Chlorocebus sabaeus EFL1 (Elongation factor like GTPase 1)

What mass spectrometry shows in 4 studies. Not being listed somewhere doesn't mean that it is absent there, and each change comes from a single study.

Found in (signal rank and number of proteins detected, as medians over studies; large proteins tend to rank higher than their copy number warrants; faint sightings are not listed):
* COS-7 cells  #1000 of 7900 (1 study)
* Vero E6 cells  #1200 of 5100 (2 studies, 300 to 2100)
* Vero E6 cells (Chlorocebus sabaeus with Severe acute respiratory syndrome coronavirus 2)  #1100 of 4400 (3 studies, 270 to 1900)